**Homo sapiens ZNF699 – Zinc finger protein 699 [Q32M78]**

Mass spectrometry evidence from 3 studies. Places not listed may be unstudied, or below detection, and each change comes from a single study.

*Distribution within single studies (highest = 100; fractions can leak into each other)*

• HPB-ALL cells 100, COG-LL-355h cells 67, CCRF-HSB-2 cells 64, DND-41 cells 64, down to MHH-CALL-2 cells 32

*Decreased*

• cultured human cells (FamC set); Torin plus ATR inhibitor vs Torin alone: 1.4x (n=4)
• human UM-Chor1 chordoma cells expressing Cas9; TBXT-inhibiting DARPin D4 vs control DARPin E3_5, both with IGFBP3 knockout: quantified only in IGFBP3 KO (n=3)